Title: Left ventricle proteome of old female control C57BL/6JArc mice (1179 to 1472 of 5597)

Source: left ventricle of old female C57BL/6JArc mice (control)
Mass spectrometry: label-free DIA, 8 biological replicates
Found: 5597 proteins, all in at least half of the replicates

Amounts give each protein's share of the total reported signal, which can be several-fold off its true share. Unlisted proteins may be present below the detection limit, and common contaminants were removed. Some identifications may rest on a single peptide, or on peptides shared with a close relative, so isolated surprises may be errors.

{"gene": "Atp1b3", "accession": "P97370", "share (ppm)": 63, "seen in": "8/8"}
{"gene": "Ttc38", "accession": "A3KMP2", "share (ppm)": 63, "seen in": "8/8"}
{"gene": "Acy3", "accession": "Q91XE4", "share (ppm)": 63, "seen in": "8/8"}
{"gene": "Capza1", "accession": "P47753", "share (ppm)": 63, "seen in": "8/8"}
{"gene": "Rufy1", "accession": "Q8BIJ7", "share (ppm)": 63, "seen in": "8/8"}
{"gene": "Anxa4", "accession": "P97429", "share (ppm)": 63, "seen in": "8/8"}
{"gene": "Nsfl1c", "accession": "Q9CZ44", "share (ppm)": 63, "seen in": "8/8"}
{"gene": "Map7d1", "accession": "A2AJI0", "share (ppm)": 63, "seen in": "8/8"}
{"gene": "Eif3h", "accession": "Q91WK2", "share (ppm)": 63, "seen in": "8/8"}
{"gene": "Etf1", "accession": "Q8BWY3", "share (ppm)": 63, "seen in": "8/8"}
{"gene": "Rhot1", "accession": "Q8BG51", "share (ppm)": 63, "seen in": "8/8"}
{"gene": "Lmod2", "accession": "Q3UHZ5", "share (ppm)": 63, "seen in": "8/8"}
{"gene": "Tomm70", "accession": "Q9CZW5", "share (ppm)": 62, "seen in": "8/8"}
{"gene": "Nherf2", "accession": "Q9JHL1", "share (ppm)": 62, "seen in": "8/8"}
{"gene": "Adsl", "accession": "P54822", "share (ppm)": 62, "seen in": "8/8"}
{"gene": "Lasp1", "accession": "Q61792", "share (ppm)": 62, "seen in": "8/8"}
{"gene": "Tom1l2", "accession": "Q5SRX1", "share (ppm)": 62, "seen in": "8/8"}
{"gene": "Eif2s3x", "accession": "Q9Z0N1", "share (ppm)": 62, "seen in": "8/8"}
{"gene": "Ppp1ca", "accession": "P62137", "share (ppm)": 62, "seen in": "8/8"}
{"gene": "Tmed10", "accession": "Q9D1D4", "share (ppm)": 62, "seen in": "8/8"}
{"gene": "Hp1bp3", "accession": "Q3TEA8", "share (ppm)": 62, "seen in": "8/8"}
{"gene": "Prep", "accession": "Q9QUR6", "share (ppm)": 62, "seen in": "8/8"}
{"gene": "Ddah2", "accession": "Q99LD8", "share (ppm)": 62, "seen in": "8/8"}
{"gene": "Dut", "accession": "Q9CQ43", "share (ppm)": 62, "seen in": "8/8"}
{"gene": "Ppp3ca", "accession": "P63328", "share (ppm)": 62, "seen in": "8/8"}
{"gene": "Synpo2", "accession": "Q91YE8", "share (ppm)": 61, "seen in": "8/8"}
{"gene": "Plin2", "accession": "P43883", "share (ppm)": 61, "seen in": "8/8"}
{"gene": "Tigar", "accession": "Q8BZA9", "share (ppm)": 61, "seen in": "8/8"}
{"gene": "Ewsr1", "accession": "Q61545", "share (ppm)": 61, "seen in": "8/8"}
{"gene": "G3bp1", "accession": "P97855", "share (ppm)": 61, "seen in": "8/8"}
{"gene": "Vps29", "accession": "Q9QZ88", "share (ppm)": 61, "seen in": "8/8"}
{"gene": "Dnajb2", "accession": "Q9QYI5", "share (ppm)": 61, "seen in": "8/8"}
{"gene": "Pitrm1", "accession": "Q8K411", "share (ppm)": 61, "seen in": "8/8"}
{"gene": "Slc12a7", "accession": "Q9WVL3", "share (ppm)": 61, "seen in": "8/8"}
{"gene": "Ppt1", "accession": "O88531", "share (ppm)": 60, "seen in": "8/8"}
{"gene": "Mapre1", "accession": "Q61166", "share (ppm)": 60, "seen in": "8/8"}
{"gene": "S100a6", "accession": "P14069", "share (ppm)": 60, "seen in": "8/8"}
{"gene": "Tars2", "accession": "Q3UQ84", "share (ppm)": 60, "seen in": "8/8"}
{"gene": "Isoc1", "accession": "Q91V64", "share (ppm)": 60, "seen in": "8/8"}
{"gene": "Dip2b", "accession": "Q3UH60", "share (ppm)": 60, "seen in": "8/8"}
{"gene": "Psmd6", "accession": "Q99JI4", "share (ppm)": 60, "seen in": "8/8"}
{"gene": "Ddb1", "accession": "Q3U1J4", "share (ppm)": 60, "seen in": "8/8"}
{"gene": "Rrad", "accession": "O88667", "share (ppm)": 60, "seen in": "8/8"}
{"gene": "Pdk4", "accession": "O70571", "share (ppm)": 60, "seen in": "8/8"}
{"gene": "Dnaja4", "accession": "Q9JMC3", "share (ppm)": 60, "seen in": "8/8"}
{"gene": "Ppm1a", "accession": "P49443", "share (ppm)": 60, "seen in": "8/8"}
{"gene": "Mrps30", "accession": "Q9D0G0", "share (ppm)": 60, "seen in": "8/8"}
{"gene": "Lman1", "accession": "Q9D0F3", "share (ppm)": 60, "seen in": "8/8"}
{"gene": "Ptpn11", "accession": "P35235", "share (ppm)": 60, "seen in": "8/8"}
{"gene": "Chchd7", "accession": "Q8K2Q5", "share (ppm)": 59, "seen in": "8/8"}
{"gene": "Supv3l1", "accession": "Q80YD1", "share (ppm)": 59, "seen in": "8/8"}
{"gene": "Lpp", "accession": "Q8BFW7", "share (ppm)": 59, "seen in": "8/8"}
{"gene": "Itpa", "accession": "Q9D892", "share (ppm)": 59, "seen in": "8/8"}
{"gene": "Nme1", "accession": "P15532", "share (ppm)": 59, "seen in": "8/8"}
{"gene": "Fgf1", "accession": "P61148", "share (ppm)": 59, "seen in": "8/8"}
{"gene": "Banf1", "accession": "O54962", "share (ppm)": 59, "seen in": "8/8"}
{"gene": "Cisd2", "accession": "Q9CQB5", "share (ppm)": 59, "seen in": "8/8"}
{"gene": "Eml1", "accession": "Q05BC3", "share (ppm)": 59, "seen in": "8/8"}
{"gene": "Myl1", "accession": "P05977", "share (ppm)": 59, "seen in": "8/8"}
{"gene": "Dhx9", "accession": "O70133", "share (ppm)": 59, "seen in": "8/8"}
{"gene": "Atp4a", "accession": "Q64436", "share (ppm)": 59, "seen in": "8/8"}
{"gene": "Itih2", "accession": "Q61703", "share (ppm)": 59, "seen in": "8/8"}
{"gene": "Rpl9", "accession": "P51410", "share (ppm)": 59, "seen in": "8/8"}
{"gene": "Septin7", "accession": "O55131", "share (ppm)": 59, "seen in": "8/8"}
{"gene": "Cfh", "accession": "P06909", "share (ppm)": 59, "seen in": "8/8"}
{"gene": "Oplah", "accession": "Q8K010", "share (ppm)": 59, "seen in": "8/8"}
{"gene": "Blvrb", "accession": "Q923D2", "share (ppm)": 59, "seen in": "8/8"}
{"gene": "Hnrnpf", "accession": "Q9Z2X1", "share (ppm)": 59, "seen in": "8/8"}
{"gene": "Ankrd1", "accession": "Q9CR42", "share (ppm)": 59, "seen in": "8/8"}
{"gene": "Otub1", "accession": "Q7TQI3", "share (ppm)": 58, "seen in": "8/8"}
{"gene": "Ucp3", "accession": "P56501", "share (ppm)": 58, "seen in": "8/8"}
{"gene": "Hnrnpl", "accession": "Q8R081", "share (ppm)": 58, "seen in": "8/8"}
{"gene": "Rnpep", "accession": "Q8VCT3", "share (ppm)": 58, "seen in": "8/8"}
{"gene": "Bckdk", "accession": "O55028", "share (ppm)": 58, "seen in": "8/8"}
{"gene": "Nubpl", "accession": "Q9CWD8", "share (ppm)": 58, "seen in": "8/8"}
{"gene": "Lars2", "accession": "Q8VDC0", "share (ppm)": 58, "seen in": "8/8"}
{"gene": "Lclat1", "accession": "Q3UN02", "share (ppm)": 58, "seen in": "8/8"}
{"gene": "Eif3j1/Eif3j2", "accession": "Q3UGC7", "share (ppm)": 58, "seen in": "8/8"}
{"gene": "Lrrc59", "accession": "Q922Q8", "share (ppm)": 58, "seen in": "8/8"}
{"gene": "Pgk2", "accession": "P09041", "share (ppm)": 58, "seen in": "8/8"}
{"gene": "Acad11", "accession": "Q80XL6", "share (ppm)": 58, "seen in": "8/8"}
{"gene": "Cars2", "accession": "Q8BYM8", "share (ppm)": 58, "seen in": "8/8"}
{"gene": "Rab5c", "accession": "P35278", "share (ppm)": 58, "seen in": "8/8"}
{"gene": "Ap2a1", "accession": "P17426", "share (ppm)": 58, "seen in": "8/8"}
{"gene": "Gcsh", "accession": "Q91WK5", "share (ppm)": 58, "seen in": "8/8"}
{"gene": "Polb", "accession": "Q8K409", "share (ppm)": 58, "seen in": "5/8"}
{"gene": "Flnb", "accession": "Q80X90", "share (ppm)": 58, "seen in": "8/8"}
{"gene": "Ap2a2", "accession": "P17427", "share (ppm)": 57, "seen in": "8/8"}
{"gene": "Slc25a46", "accession": "Q9CQS4", "share (ppm)": 57, "seen in": "8/8"}
{"gene": "Mrps27", "accession": "Q8BK72", "share (ppm)": 57, "seen in": "8/8"}
{"gene": "Psmc6", "accession": "P62334", "share (ppm)": 57, "seen in": "8/8"}
{"gene": "Lyrm4", "accession": "Q8K215", "share (ppm)": 57, "seen in": "8/8"}
{"gene": "Gsr", "accession": "P47791", "share (ppm)": 57, "seen in": "8/8"}
{"gene": "Dcn", "accession": "P28654", "share (ppm)": 57, "seen in": "8/8"}
{"gene": "Mcam", "accession": "Q8R2Y2", "share (ppm)": 57, "seen in": "8/8"}
{"gene": "Tns2", "accession": "Q8CGB6", "share (ppm)": 57, "seen in": "8/8"}
{"gene": "Psmd8", "accession": "Q9CX56", "share (ppm)": 57, "seen in": "8/8"}
{"gene": "Cbr2", "accession": "P08074", "share (ppm)": 56, "seen in": "8/8"}
{"gene": "Acot9", "accession": "Q9R0X4", "share (ppm)": 56, "seen in": "8/8"}
{"gene": "Prpf19", "accession": "Q99KP6", "share (ppm)": 56, "seen in": "8/8"}
{"gene": "Ppm1b", "accession": "P36993", "share (ppm)": 56, "seen in": "8/8"}
{"gene": "Palld", "accession": "Q9ET54", "share (ppm)": 56, "seen in": "8/8"}
{"gene": "Blvra", "accession": "Q9CY64", "share (ppm)": 56, "seen in": "8/8"}
{"gene": "Ppp1r7", "accession": "Q3UM45", "share (ppm)": 56, "seen in": "8/8"}
{"gene": "Akr1e2", "accession": "Q9DCT1", "share (ppm)": 56, "seen in": "8/8"}
{"gene": "Abcb9", "accession": "Q9JJ59", "share (ppm)": 56, "seen in": "8/8"}
{"gene": "Ganab", "accession": "Q8BHN3", "share (ppm)": 56, "seen in": "8/8"}
{"gene": "Ap2m1", "accession": "P84091", "share (ppm)": 56, "seen in": "8/8"}
{"gene": "Ncl", "accession": "P09405", "share (ppm)": 55, "seen in": "8/8"}
{"gene": "Arpc1a", "accession": "Q9R0Q6", "share (ppm)": 55, "seen in": "8/8"}
{"gene": "Nedd8", "accession": "P29595", "share (ppm)": 55, "seen in": "8/8"}
{"gene": "Rps10", "accession": "P63325", "share (ppm)": 55, "seen in": "8/8"}
{"gene": "Mrps9", "accession": "Q9D7N3", "share (ppm)": 55, "seen in": "8/8"}
{"gene": "Prkag1", "accession": "O54950", "share (ppm)": 55, "seen in": "8/8"}
{"gene": "Dctn1", "accession": "O08788", "share (ppm)": 55, "seen in": "8/8"}
{"gene": "Cast", "accession": "P51125", "share (ppm)": 55, "seen in": "8/8"}
{"gene": "Ldhd", "accession": "Q7TNG8", "share (ppm)": 55, "seen in": "8/8"}
{"gene": "Glul", "accession": "P15105", "share (ppm)": 55, "seen in": "8/8"}
{"gene": "Sirt3", "accession": "Q8R104", "share (ppm)": 55, "seen in": "8/8"}
{"gene": "Abat", "accession": "P61922", "share (ppm)": 55, "seen in": "8/8"}
{"gene": "Slc30a9", "accession": "Q5IRJ6", "share (ppm)": 55, "seen in": "8/8"}
{"gene": "Eif2s1", "accession": "Q6ZWX6", "share (ppm)": 55, "seen in": "8/8"}
{"gene": "Mtco1", "accession": "P00397", "share (ppm)": 55, "seen in": "7/8"}
{"gene": "Rars1", "accession": "Q9D0I9", "share (ppm)": 54, "seen in": "8/8"}
{"gene": "Prelp", "accession": "Q9JK53", "share (ppm)": 54, "seen in": "8/8"}
{"gene": "Mrpl23", "accession": "O35972", "share (ppm)": 54, "seen in": "8/8"}
{"gene": "Myzap", "accession": "Q3UIJ9", "share (ppm)": 54, "seen in": "8/8"}
{"gene": "Cttn", "accession": "Q60598", "share (ppm)": 54, "seen in": "8/8"}
{"gene": "Arpc5", "accession": "Q9CPW4", "share (ppm)": 54, "seen in": "8/8"}
{"gene": "Pnp", "accession": "P23492", "share (ppm)": 54, "seen in": "8/8"}
{"gene": "Rhot2", "accession": "Q8JZN7", "share (ppm)": 54, "seen in": "8/8"}
{"gene": "Cap1", "accession": "P40124", "share (ppm)": 54, "seen in": "8/8"}
{"gene": "Tpd52l2", "accession": "Q9CYZ2", "share (ppm)": 54, "seen in": "8/8"}
{"gene": "Papln", "accession": "Q9EPX2", "share (ppm)": 54, "seen in": "8/8"}
{"gene": "Mrpl47", "accession": "Q8K2Y7", "share (ppm)": 54, "seen in": "8/8"}
{"gene": "Kras", "accession": "P32883", "share (ppm)": 54, "seen in": "8/8"}
{"gene": "Kyat1", "accession": "Q8BTY1", "share (ppm)": 54, "seen in": "8/8"}
{"gene": "Lmcd1", "accession": "Q8VEE1", "share (ppm)": 53, "seen in": "8/8"}
{"gene": "Ambp", "accession": "Q07456", "share (ppm)": 53, "seen in": "8/8"}
{"gene": "Srsf2", "accession": "Q62093", "share (ppm)": 53, "seen in": "8/8"}
{"gene": "Aldob", "accession": "Q91Y97", "share (ppm)": 53, "seen in": "8/8"}
{"gene": "Cse1l", "accession": "Q9ERK4", "share (ppm)": 53, "seen in": "8/8"}
{"gene": "Yars2", "accession": "Q8BYL4", "share (ppm)": 53, "seen in": "8/8"}
{"gene": "Mcur1", "accession": "Q9CXD6", "share (ppm)": 53, "seen in": "8/8"}
{"gene": "Oxsr1", "accession": "Q6P9R2", "share (ppm)": 53, "seen in": "8/8"}
{"gene": "Ptpa", "accession": "P58389", "share (ppm)": 53, "seen in": "8/8"}
{"gene": "Rps29", "accession": "P62274", "share (ppm)": 53, "seen in": "8/8"}
{"gene": "Cav2", "accession": "Q9WVC3", "share (ppm)": 53, "seen in": "8/8"}
{"gene": "Cdv3", "accession": "Q4VAA2", "share (ppm)": 53, "seen in": "8/8"}
{"gene": "Snd1", "accession": "Q78PY7", "share (ppm)": 53, "seen in": "8/8"}
{"gene": "Rbbp9", "accession": "O88851", "share (ppm)": 53, "seen in": "8/8"}
{"gene": "Ppp1r3a", "accession": "Q99MR9", "share (ppm)": 53, "seen in": "8/8"}
{"gene": "Kars1", "accession": "Q99MN1", "share (ppm)": 53, "seen in": "8/8"}
{"gene": "Akap1", "accession": "O08715", "share (ppm)": 53, "seen in": "8/8"}
{"gene": "Bcs1l", "accession": "Q9CZP5", "share (ppm)": 53, "seen in": "8/8"}
{"gene": "Mrpl24", "accession": "Q9CQ06", "share (ppm)": 53, "seen in": "8/8"}
{"gene": "Hdhd2", "accession": "Q3UGR5", "share (ppm)": 53, "seen in": "8/8"}
{"gene": "Hrg", "accession": "Q9ESB3", "share (ppm)": 52, "seen in": "8/8"}
{"gene": "Dnajc11", "accession": "Q5U458", "share (ppm)": 52, "seen in": "8/8"}
{"gene": "Fn1", "accession": "P11276", "share (ppm)": 52, "seen in": "8/8"}
{"gene": "Mypn", "accession": "Q5DTJ9", "share (ppm)": 52, "seen in": "8/8"}
{"gene": "Cst3", "accession": "P21460", "share (ppm)": 52, "seen in": "8/8"}
{"gene": "Uchl1", "accession": "Q9R0P9", "share (ppm)": 52, "seen in": "8/8"}
{"gene": "Mapk1", "accession": "P63085", "share (ppm)": 52, "seen in": "8/8"}
{"gene": "Hscb", "accession": "Q8K3A0", "share (ppm)": 52, "seen in": "8/8"}
{"gene": "Oxa1l", "accession": "Q8BGA9", "share (ppm)": 52, "seen in": "8/8"}
{"gene": "Rida", "accession": "P52760", "share (ppm)": 52, "seen in": "8/8"}
{"gene": "Apip", "accession": "Q9WVQ5", "share (ppm)": 52, "seen in": "8/8"}
{"gene": "Slit2", "accession": "Q9R1B9", "share (ppm)": 52, "seen in": "8/8"}
{"gene": "Gfm2", "accession": "Q8R2Q4", "share (ppm)": 52, "seen in": "8/8"}
{"gene": "Nudt8", "accession": "Q9CR24", "share (ppm)": 52, "seen in": "8/8"}
{"gene": "Sgta", "accession": "Q8BJU0", "share (ppm)": 51, "seen in": "8/8"}
{"gene": "B2m", "accession": "P01887", "share (ppm)": 51, "seen in": "8/8"}
{"gene": "Myh14", "accession": "Q6URW6", "share (ppm)": 51, "seen in": "8/8"}
{"gene": "Eif4e", "accession": "P63073", "share (ppm)": 51, "seen in": "8/8"}
{"gene": "Eif3f", "accession": "Q9DCH4", "share (ppm)": 51, "seen in": "8/8"}
{"gene": "Pam16", "accession": "Q9CQV1", "share (ppm)": 51, "seen in": "8/8"}
{"gene": "Serpind1", "accession": "P49182", "share (ppm)": 51, "seen in": "8/8"}
{"gene": "Vps25", "accession": "Q9CQ80", "share (ppm)": 51, "seen in": "8/8"}
{"gene": "Mrpl49", "accession": "Q9CQ40", "share (ppm)": 51, "seen in": "8/8"}
{"gene": "Actn1", "accession": "Q7TPR4", "share (ppm)": 51, "seen in": "8/8"}
{"gene": "Naa15", "accession": "Q80UM3", "share (ppm)": 51, "seen in": "8/8"}
{"gene": "Stx7", "accession": "O70439", "share (ppm)": 51, "seen in": "8/8"}
{"gene": "Nudc", "accession": "O35685", "share (ppm)": 51, "seen in": "8/8"}
{"gene": "Phospho1", "accession": "Q8R2H9", "share (ppm)": 51, "seen in": "8/8"}
{"gene": "Septin2", "accession": "P42208", "share (ppm)": 51, "seen in": "8/8"}
{"gene": "Vwa5a", "accession": "Q99KC8", "share (ppm)": 51, "seen in": "8/8"}
{"gene": "Sh3bgrl", "accession": "Q9JJU8", "share (ppm)": 51, "seen in": "8/8"}
{"gene": "Coq4", "accession": "Q8BGB8", "share (ppm)": 51, "seen in": "8/8"}
{"gene": "Vars1", "accession": "Q9Z1Q9", "share (ppm)": 51, "seen in": "8/8"}
{"gene": "Dcakd", "accession": "Q8BHC4", "share (ppm)": 51, "seen in": "8/8"}
{"gene": "Aldh1l1", "accession": "Q8R0Y6", "share (ppm)": 50, "seen in": "8/8"}
{"gene": "Abracl", "accession": "Q4KML4", "share (ppm)": 50, "seen in": "8/8"}
{"gene": "Por", "accession": "P37040", "share (ppm)": 50, "seen in": "8/8"}
{"gene": "Eif4g1", "accession": "Q6NZJ6", "share (ppm)": 50, "seen in": "8/8"}
{"gene": "Rpl29", "accession": "P47915", "share (ppm)": 50, "seen in": "8/8"}
{"gene": "Dhrs1", "accession": "Q99L04", "share (ppm)": 50, "seen in": "8/8"}
{"gene": "Cpox", "accession": "P36552", "share (ppm)": 50, "seen in": "8/8"}
{"gene": "Tkt", "accession": "P40142", "share (ppm)": 50, "seen in": "8/8"}
{"gene": "Copa", "accession": "Q8CIE6", "share (ppm)": 50, "seen in": "8/8"}
{"gene": "Comtd1", "accession": "Q8BIG7", "share (ppm)": 50, "seen in": "8/8"}
{"gene": "Rtcb", "accession": "Q99LF4", "share (ppm)": 50, "seen in": "8/8"}
{"gene": "Aldh9a1", "accession": "Q9JLJ2", "share (ppm)": 50, "seen in": "8/8"}
{"gene": "Dad1", "accession": "P61804", "share (ppm)": 50, "seen in": "8/8"}
{"gene": "Popdc2", "accession": "Q9ES82", "share (ppm)": 50, "seen in": "8/8"}
{"gene": "Napa", "accession": "Q9DB05", "share (ppm)": 50, "seen in": "8/8"}
{"gene": "Qars1", "accession": "Q8BML9", "share (ppm)": 50, "seen in": "8/8"}
{"gene": "Dap3", "accession": "Q9ER88", "share (ppm)": 50, "seen in": "8/8"}
{"gene": "Sec61b", "accession": "Q9CQS8", "share (ppm)": 50, "seen in": "8/8"}
{"gene": "Dnajb4", "accession": "Q9D832", "share (ppm)": 50, "seen in": "8/8"}
{"gene": "Cpq", "accession": "Q9WVJ3", "share (ppm)": 50, "seen in": "8/8"}
{"gene": "Pabpc1", "accession": "P29341", "share (ppm)": 49, "seen in": "8/8"}
{"gene": "Mterf2", "accession": "Q8BKY8", "share (ppm)": 49, "seen in": "8/8"}
{"gene": "Sec31b", "accession": "Q3TZ89", "share (ppm)": 49, "seen in": "8/8"}
{"gene": "Fxr1", "accession": "Q61584", "share (ppm)": 49, "seen in": "8/8"}
{"gene": "Eif3e", "accession": "P60229", "share (ppm)": 49, "seen in": "8/8"}
{"gene": "Snx3", "accession": "O70492", "share (ppm)": 49, "seen in": "8/8"}
{"gene": "Ddx1", "accession": "Q91VR5", "share (ppm)": 49, "seen in": "8/8"}
{"gene": "Cacna2d1", "accession": "O08532", "share (ppm)": 49, "seen in": "8/8"}
{"gene": "Psmd4", "accession": "O35226", "share (ppm)": 48, "seen in": "8/8"}
{"gene": "Bcap31", "accession": "Q61335", "share (ppm)": 48, "seen in": "8/8"}
{"gene": "Myh1", "accession": "Q5SX40", "share (ppm)": 48, "seen in": "8/8"}
{"gene": "Crk", "accession": "Q64010", "share (ppm)": 48, "seen in": "8/8"}
{"gene": "Nme3", "accession": "Q9WV85", "share (ppm)": 48, "seen in": "8/8"}
{"gene": "Synj2bp", "accession": "Q9D6K5", "share (ppm)": 48, "seen in": "8/8"}
{"gene": "Rps6ka3", "accession": "P18654", "share (ppm)": 48, "seen in": "8/8"}
{"gene": "Mrpl39", "accession": "Q9JKF7", "share (ppm)": 48, "seen in": "8/8"}
{"gene": "Gsk3b", "accession": "Q9WV60", "share (ppm)": 48, "seen in": "8/8"}
{"gene": "Spryd4", "accession": "Q91WK1", "share (ppm)": 48, "seen in": "8/8"}
{"gene": "Mix23", "accession": "Q8R3Q6", "share (ppm)": 48, "seen in": "8/8"}
{"gene": "Plaa", "accession": "P27612", "share (ppm)": 48, "seen in": "8/8"}
{"gene": "Serhl", "accession": "Q9EPB5", "share (ppm)": 48, "seen in": "8/8"}
{"gene": "Rpl21", "accession": "O09167", "share (ppm)": 48, "seen in": "8/8"}
{"gene": "Timm21", "accession": "Q8CCM6", "share (ppm)": 48, "seen in": "8/8"}
{"gene": "Isca1", "accession": "Q9D924", "share (ppm)": 48, "seen in": "8/8"}
{"gene": "Pfkfb2", "accession": "P70265", "share (ppm)": 48, "seen in": "8/8"}
{"gene": "Lancl1", "accession": "O89112", "share (ppm)": 48, "seen in": "8/8"}
{"gene": "Dpep1", "accession": "P31428", "share (ppm)": 48, "seen in": "8/8"}
{"gene": "Apmap", "accession": "Q9D7N9", "share (ppm)": 48, "seen in": "8/8"}
{"gene": "Atp6v1a", "accession": "P50516", "share (ppm)": 48, "seen in": "8/8"}
{"gene": "Spg7", "accession": "Q3ULF4", "share (ppm)": 47, "seen in": "8/8"}
{"gene": "Psma2", "accession": "P49722", "share (ppm)": 47, "seen in": "8/8"}
{"gene": "Tom1", "accession": "O88746", "share (ppm)": 47, "seen in": "8/8"}
{"gene": "Fdx1", "accession": "P46656", "share (ppm)": 47, "seen in": "8/8"}
{"gene": "Cdc37", "accession": "Q61081", "share (ppm)": 47, "seen in": "8/8"}
{"gene": "Gna11", "accession": "P21278", "share (ppm)": 47, "seen in": "8/8"}
{"gene": "Mpst", "accession": "Q99J99", "share (ppm)": 47, "seen in": "8/8"}
{"gene": "Tm9sf2", "accession": "P58021", "share (ppm)": 47, "seen in": "8/8"}
{"gene": "Nars1", "accession": "Q8BP47", "share (ppm)": 47, "seen in": "8/8"}
{"gene": "Nono", "accession": "Q99K48", "share (ppm)": 47, "seen in": "8/8"}
{"gene": "Sacm1l", "accession": "Q9EP69", "share (ppm)": 47, "seen in": "8/8"}
{"gene": "Clip1", "accession": "Q922J3", "share (ppm)": 47, "seen in": "8/8"}
{"gene": "Mrps22", "accession": "Q9CXW2", "share (ppm)": 47, "seen in": "8/8"}
{"gene": "Aimp1", "accession": "P31230", "share (ppm)": 47, "seen in": "8/8"}
{"gene": "Scrn2", "accession": "Q8VCA8", "share (ppm)": 47, "seen in": "8/8"}
{"gene": "Atpaf2", "accession": "Q91YY4", "share (ppm)": 47, "seen in": "8/8"}
{"gene": "Flad1", "accession": "Q8R123", "share (ppm)": 47, "seen in": "8/8"}
{"gene": "Mat2a", "accession": "Q3THS6", "share (ppm)": 46, "seen in": "8/8"}
{"gene": "Plp2", "accession": "Q9R1Q7", "share (ppm)": 46, "seen in": "8/8"}
{"gene": "Parl", "accession": "Q5XJY4", "share (ppm)": 46, "seen in": "8/8"}
{"gene": "Hdlbp", "accession": "Q8VDJ3", "share (ppm)": 46, "seen in": "8/8"}
{"gene": "Actr1b", "accession": "Q8R5C5", "share (ppm)": 46, "seen in": "8/8"}
{"gene": "Ca4", "accession": "Q64444", "share (ppm)": 46, "seen in": "8/8"}
{"gene": "Ylpm1", "accession": "Q9R0I7", "share (ppm)": 46, "seen in": "8/8"}
{"gene": "Itgb6", "accession": "Q9Z0T9", "share (ppm)": 46, "seen in": "8/8"}
{"gene": "Flot1", "accession": "O08917", "share (ppm)": 46, "seen in": "8/8"}
{"gene": "Flot2", "accession": "Q60634", "share (ppm)": 46, "seen in": "8/8"}
{"gene": "Fbp2", "accession": "P70695", "share (ppm)": 46, "seen in": "8/8"}
{"gene": "Xirp2", "accession": "Q4U4S6", "share (ppm)": 46, "seen in": "8/8"}
{"gene": "Rab33b", "accession": "O35963", "share (ppm)": 46, "seen in": "8/8"}
{"gene": "Nup155", "accession": "Q99P88", "share (ppm)": 46, "seen in": "8/8"}
{"gene": "Ecsit", "accession": "Q9QZH6", "share (ppm)": 46, "seen in": "8/8"}
{"gene": "Bpnt1", "accession": "Q9Z0S1", "share (ppm)": 45, "seen in": "8/8"}
{"gene": "Nlrx1", "accession": "Q3TL44", "share (ppm)": 45, "seen in": "8/8"}
{"gene": "Trim54", "accession": "Q9ERP3", "share (ppm)": 45, "seen in": "8/8"}
{"gene": "Mrpl11", "accession": "Q9CQF0", "share (ppm)": 45, "seen in": "8/8"}
{"gene": "Eng", "accession": "Q63961", "share (ppm)": 45, "seen in": "8/8"}
{"gene": "Fmo1", "accession": "P50285", "share (ppm)": 45, "seen in": "8/8"}
{"gene": "Erp29", "accession": "P57759", "share (ppm)": 45, "seen in": "8/8"}
{"gene": "Cul5", "accession": "Q9D5V5", "share (ppm)": 45, "seen in": "8/8"}
{"gene": "Golph3l", "accession": "Q8R088", "share (ppm)": 45, "seen in": "6/8"}
{"gene": "Clta", "accession": "O08585", "share (ppm)": 45, "seen in": "8/8"}
{"gene": "Blmh", "accession": "Q8R016", "share (ppm)": 45, "seen in": "8/8"}
{"gene": "Palmd", "accession": "Q9JHU2", "share (ppm)": 45, "seen in": "8/8"}
{"gene": "Aimp2", "accession": "Q8R010", "share (ppm)": 45, "seen in": "8/8"}
{"gene": "Clpb", "accession": "Q60649", "share (ppm)": 45, "seen in": "8/8"}
{"gene": "Pten", "accession": "O08586", "share (ppm)": 45, "seen in": "8/8"}
{"gene": "Cmpk2", "accession": "Q3U5Q7", "share (ppm)": 45, "seen in": "8/8"}
{"gene": "Gsta3", "accession": "P30115", "share (ppm)": 45, "seen in": "8/8"}
{"gene": "Tmem70", "accession": "Q921N7", "share (ppm)": 45, "seen in": "8/8"}
{"gene": "Fmc1", "accession": "Q9CR13", "share (ppm)": 45, "seen in": "8/8"}
{"gene": "Anxa1", "accession": "P10107", "share (ppm)": 45, "seen in": "8/8"}
{"gene": "Cebpzos", "accession": "Q8BTE5", "share (ppm)": 44, "seen in": "8/8"}
{"gene": "Eif3c", "accession": "Q8R1B4", "share (ppm)": 44, "seen in": "8/8"}